## Sus scrofa transforming, acidic coiled-coil containing protein 2 (TACC2) [ENSSSCP00000025150]

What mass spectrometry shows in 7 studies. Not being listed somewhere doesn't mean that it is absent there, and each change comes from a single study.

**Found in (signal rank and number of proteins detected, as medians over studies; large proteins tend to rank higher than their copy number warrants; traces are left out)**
* skeletal muscle; rank 320 of 780 (1 study)
* left ventricle; rank 1000 of 5000 (1 study)
* right ventricle; rank 1100 of 5000 (1 study)
* left atrium; rank 1200 of 5200 (1 study)
* right atrium; rank 1400 of 5200 (1 study)
* fermented sausage (Sus scrofa with Lactococcus lactis); rank 880 of 1900 (1 study)
* heart left ventricle; rank 1400 of 3500 (1 study)
* pancreas; rank 2600 of 6900 (1 study)
* stomach fundus; rank 1600 of 2400 (1 study)
* skeletal muscle; rank 1900 of 3000 (1 study)
* duodenum; rank 2400 of 3500 (1 study)